## Drosophila melanogaster blp – Mitochondrial import inner membrane translocase subunit Tim16 [Q9VF08]

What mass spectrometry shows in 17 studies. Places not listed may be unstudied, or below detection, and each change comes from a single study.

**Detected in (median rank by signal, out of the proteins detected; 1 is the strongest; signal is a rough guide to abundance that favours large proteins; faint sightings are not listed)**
  flight muscle  #910 of 2200 (1 study)
  testis  #1700 of 5700 (1 study)
  prepupa  #2000 of 6900 (1 study)
  S2R+ cells  #1600 of 4200 (1 study)
  midgut  #1200 of 2400 (1 study)
  whole body  #1500 of 3100 (3 studies, 1300 to 1800)
  head  #1800 of 4600 (4 studies, 570 to 3200)
  larva  #2500 of 5100 (2 studies, 1900 to 3000)

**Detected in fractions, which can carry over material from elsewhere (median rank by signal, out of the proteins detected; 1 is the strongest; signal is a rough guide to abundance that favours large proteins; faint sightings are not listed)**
  L2-4 cells, final pellet  #590 of 3300 (1 study)
  S2 cells, lipid droplets  #700 of 4100 (1 study)
  L2-4 cells, membranes  #770 of 3900 (1 study)
  embryo, nucleus  #850 of 3600 (1 study)
  Kc167 cells, nucleus  #910 of 3600 (1 study)

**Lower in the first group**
  salm knockdown vs wild type [indirect flight muscles of adult Drosophila melanogaster]: 2.7-fold (n=2)
  0 h RPF vs -4 h RPF [midguts of w1118 Drosophila melanogaster animals]: 4.8-fold (n=4)

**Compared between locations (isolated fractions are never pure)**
  jump muscle vs flight muscle [Drosophila melanogaster]: 6.1-fold lower (n=2)